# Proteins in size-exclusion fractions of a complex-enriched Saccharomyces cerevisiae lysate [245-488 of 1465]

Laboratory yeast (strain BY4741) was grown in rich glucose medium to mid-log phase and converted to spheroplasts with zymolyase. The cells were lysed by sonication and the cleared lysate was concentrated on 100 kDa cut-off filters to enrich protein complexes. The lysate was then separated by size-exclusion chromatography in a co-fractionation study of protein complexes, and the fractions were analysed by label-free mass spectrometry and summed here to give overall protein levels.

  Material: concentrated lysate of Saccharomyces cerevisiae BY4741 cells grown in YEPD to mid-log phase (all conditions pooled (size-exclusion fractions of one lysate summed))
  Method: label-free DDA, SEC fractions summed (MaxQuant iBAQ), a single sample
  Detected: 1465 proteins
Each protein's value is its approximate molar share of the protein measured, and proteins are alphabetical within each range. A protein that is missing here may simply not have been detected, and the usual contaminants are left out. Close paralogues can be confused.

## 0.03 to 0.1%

| gene | protein id |
| --- | --- |
| ARF1 | P11076 |
| HMO1 | Q03973 |
| NPL3 | Q01560 |
| OLA1 | P38219 |
| RPN13 | O13563 |
| RPN5 | Q12250 |
| RTC3 | P38804 |
| SUI2 | P20459 |
| TCP1 | P12612 |
| TDH2 | P00358 |
| TOM5 | P80967 |
| UBC1 | P21734 |

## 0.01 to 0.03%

| symbol | accession |
| --- | --- |
| A0A0L8RB17 | A0A0L8RB17 |
| ABP1 | P15891 |
| ACS2 | P52910 |
| AHA1 | Q12449 |
| AIM29 | P36154 |
| ALA1 | P40825 |
| APA1 | P16550 |
| ARC35 | P53731 |
| ARP2 | P32381 |
| ARP3 | P47117 |
| ARX1 | Q03862 |
| ASP1 | P38986 |
| ATP1 | P07251 |
| BAT2 | P47176 |
| BGL2 | P15703 |
| BMH1 | P29311 |
| BUG1 | Q12191 |
| CAM1 | P29547 |
| CAR2 | P07991 |
| CBC2 | Q08920 |
| CBR1 | P38626 |
| CCT5 | P40413 |
| CCT6 | P39079 |
| CCT7 | P42943 |
| CDC12 | P32468 |
| CDC3 | P32457 |
| CDC60 | P26637 |
| CHC1 | P22137 |
| CIC1 | P38779 |
| CLC1 | P17891 |
| CPR5 | P35176 |
| CPR6 | P53691 |
| DEF1 | P35732 |
| DHH1 | P39517 |
| DSK2 | P48510 |
| EBP2 | P36049 |
| ERG11 | P10614 |
| ERG13 | P54839 |
| FAA1 | P30624 |
| FKS1 | P38631 |
| FOL2 | P51601 |
| FRS2 | P15625 |
| GLC7 | P32598 |
| GLN1 | P32288 |
| GLY1 | P37303 |
| GND1 | P38720 |
| GPD1 | Q00055 |
| GPD2 | P41911 |
| GRS1 | P38088 |
| GUK1 | P15454 |
| HAS1 | Q03532 |
| HBS1 | P32769 |
| HHO1 | P53551 |
| HHT1 | P61830 |
| HIS1 | P00498 |
| HIS4 | P00815 |
| HMT1 | P38074 |
| HOM6 | P31116 |
| HSP104 | P31539 |
| HSP12 | P22943 |
| HSP26 | P15992 |
| HSP42 | Q12329 |
| HTZ1 | Q12692 |
| HXK1 | P04806 |
| HXT3 | P32466 |
| IDP1 | P21954 |
| IES2 | P40154 |
| ILS1 | P09436 |
| KAP123 | P40069 |
| KAR2 | P16474 |
| KES1 | P35844 |
| KRR1 | P25586 |
| LCB1 | P25045 |
| LEU1 | P07264 |
| LIA1 | P47120 |
| LSC1 | P53598 |
| LSM12 | P38828 |
| LTP1 | P40347 |
| LYS20 | P48570 |
| MES1 | P00958 |
| MGE1 | P38523 |
| MIR1 | P23641 |
| MLC1 | P53141 |
| MPP10 | P47083 |
| MXR1 | P40029 |
| NAP1 | P25293 |
| NAT1 | P12945 |
| NAT5 | Q08689 |
| NOG1 | Q02892 |
| NOP2 | P40991 |
| NOP7 | P53261 |
| OYE2 | Q03558 |
| PDI1 | P17967 |
| PDR5 | P33302 |
| PDX3 | P38075 |
| PET9 | P18239 |
| PFK1 | P16861 |
| PHO88 | P38264 |
| PRO1 | P32264 |
| PRT1 | P06103 |
| PUF6 | Q04373 |
| PYC2 | P32327 |
| RAP1 | P11938 |
| RBL2 | P48606 |
| RHO1 | P06780 |
| RLP24 | Q07915 |
| RLP7 | P40693 |
| RPA135 | P22138 |
| RPA190 | P10964 |
| RPA43 | P46669 |
| RPB2 | P08518 |
| RPB3 | P16370 |
| RPB8 | P20436 |
| RPC25 | P35718 |
| RPC40 | P07703 |
| RPF2 | P36160 |
| RPG1 | P38249 |
| RPL36A | P05745 |
| RPN1 | P38764 |
| RPN12 | P32496 |
| RPN2 | P32565 |
| RPN3 | P40016 |
| RPN6 | Q12377 |
| RPN7 | Q06103 |
| RPN8 | Q08723 |
| RPN9 | Q04062 |
| RPO21 | P04050 |
| RPS29B | P41058 |
| RPT3 | P33298 |
| RPT4 | P53549 |
| RPT6 | Q01939 |
| RRP5 | Q05022 |
| RSC58 | Q07979 |
| RTN1 | Q04947 |
| RVB2 | Q12464 |
| RVS161 | P25343 |
| RVS167 | P39743 |
| SAM2 | P19358 |
| SAR1 | P20606 |
| SBP1 | P10080 |
| SEC13 | Q04491 |
| SEC17 | P32602 |
| SEC21 | P32074 |
| SEC4 | P07560 |
| SEC53 | P07283 |
| SER1 | P33330 |
| SGT2 | Q12118 |
| SNU13 | P39990 |
| SPT16 | P32558 |
| SRM1 | P21827 |
| SRO9 | P25567 |
| SSD1 | P24276 |
| STF2 | P16965 |
| SUP35 | P05453 |
| TEF4 | P36008 |
| THO1 | P40040 |
| THR4 | P16120 |
| TIF34 | P40217 |
| TIF4631 | P39935 |
| TOM22 | P49334 |
| TPM2 | P40414 |
| TRM1 | P15565 |
| TUB1 | P09733 |
| TUB2 | P02557 |
| TUF1 | P02992 |
| TY1B-ER1/TY1B-ML2/TY1B-OL/… | Q03612 |
| UBA1 | P22515 |
| UBP6 | P43593 |
| URA2 | P07259 |
| URA6 | P15700 |
| URA7 | P28274 |
| VMA13 | P41807 |
| VMA5 | P31412 |
| VMA7 | P39111 |
| VPS1 | P21576 |
| VTC4 | P47075 |
| WRS1 | Q12109 |
| WTM1 | Q12363 |
| XRN1 | P22147 |
| YCL042W | P25572 |
| YHR020W | P38708 |
| YIL108W | P40483 |
| YJL225C/YIL177C/YRF1-8/… | P40889 |
| YNL247W | P53852 |
| YPR1 | Q12458 |
| YPR148C | Q06523 |
| YPT31/YPT32 | P38555 |

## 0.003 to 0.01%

| gene | accession |
| --- | --- |
| ARO8 | P53090 |
| ATP2 | P00830 |
| BOL2 | P53082 |
| CAB2 | P40506 |
| CKB2 | P38930 |
| COF1 | Q03048 |
| ELP3 | Q02908 |
| ERB1 | Q04660 |
| ERG1 | P32476 |
| ERV2 | Q12284 |
| FUN12 | P39730 |
| GFA1 | P14742 |
| GRX8 | Q05926 |
| GSF2 | Q04697 |
| HEK2 | P38199 |
| MAP2 | P38174 |
| MDH1 | P17505 |
| MEX67 | Q99257 |
| NIP1 | P32497 |
| NMT1 | P14743 |
| NOG2 | P53742 |
| NOP16 | P40007 |
| OSH6 | Q02201 |
| OSH7 | P38755 |
| PAA1 | Q12447 |
| PFF1 | P38244 |
| PFK2 | P16862 |
| PNO1 | Q99216 |
| RNA1 | P11745 |
| RPB5 | P20434 |
| RPB7 | P34087 |
| RPB9 | P27999 |
| RPN10 | P38886 |
| RPT2 | P40327 |
| SHM1 | P37292 |
| TMA108 | P40462 |
| TMA17 | Q12513 |
| TMA20 | P89886 |
| TMA22 | P47089 |
| TPI1 | P00942 |
| VMA6 | P32366 |
| VMA8 | P32610 |
| WWM1 | P43582 |
| YAR1 | P46683 |
| YLR179C | Q06252 |